## Vitis vinifera VIT_04s0043g00720 pyruvate dehydrogenase (acetyl-transferring)

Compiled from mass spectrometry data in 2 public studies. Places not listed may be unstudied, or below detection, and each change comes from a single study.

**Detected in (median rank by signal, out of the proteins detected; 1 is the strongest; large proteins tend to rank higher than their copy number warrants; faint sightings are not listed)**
* berry mesocarp; #730 of 1400 (1 study)
* leaf; #1300 of 2900 (1 study)
* leaf (Vitis vinifera with Grapevine red blotch virus); #1400 of 3000 (1 study)
* young leaf; #1400 of 2400 (1 study)

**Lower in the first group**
* veraison vs pre-veraison — berry mesocarp of Niagara Rosada grapevine — 6.3x (n=3)